## rpl35a – Large ribosomal subunit protein eL33 in Danio rerio

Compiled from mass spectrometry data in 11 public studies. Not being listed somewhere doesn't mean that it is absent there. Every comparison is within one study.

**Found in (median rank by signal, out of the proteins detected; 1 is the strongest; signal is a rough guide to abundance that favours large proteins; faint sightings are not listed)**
* larval trunk	#240 of 5700 (1 study)
* endothelial cells	#180 of 2000 (1 study)
* PAC2 cells	#350 of 6400 (1 study)
* larva	#410 of 1300 (1 study)
* heart atrium	#420 of 830 (1 study)
* ventricle	#1200 of 5000 (1 study)
* embryo	#720 of 1500 (3 studies, 330 to 880)
* atrium	#1400 of 5300 (1 study)
* sperm	#1900 of 4700 (1 study)

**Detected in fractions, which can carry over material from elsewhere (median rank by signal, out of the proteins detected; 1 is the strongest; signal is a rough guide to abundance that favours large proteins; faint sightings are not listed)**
* lens, cortex	#180 of 1600 (1 study)
* lens, nucleus	#280 of 1500 (1 study)

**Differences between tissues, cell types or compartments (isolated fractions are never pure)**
* lens nucleus vs lens cortex — lens of adult wild-type AB zebrafish — 1.6-fold lower (n=3)